Title: ebp2 (Probable rRNA-processing protein ebp2) in Schizosaccharomyces pombe

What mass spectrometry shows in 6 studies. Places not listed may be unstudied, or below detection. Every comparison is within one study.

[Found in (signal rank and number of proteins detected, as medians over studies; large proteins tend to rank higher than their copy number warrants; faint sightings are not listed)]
• cultured cells  no. 1300 of 2400 (4 studies, 570 to 1700)

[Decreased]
• phosphate-free medium for 4 h vs before starvation [Schizosaccharomyces pombe whole-cell lysates]: 1.6x
• phosphate-free medium for 8 h vs before starvation [Schizosaccharomyces pombe whole-cell lysates]: 2.4x
• phosphate-free medium for 12 h vs before starvation [Schizosaccharomyces pombe whole-cell lysates]: 3.8x
• phosphate-free medium for 24 h vs before starvation [Schizosaccharomyces pombe whole-cell lysates]: 4.1x
• phosphate starvation for 12 h vs phosphate-replete medium [culture medium of Schizosaccharomyces pombe cells grown in defined synthetic medium for 12 h]: 2x (n=3)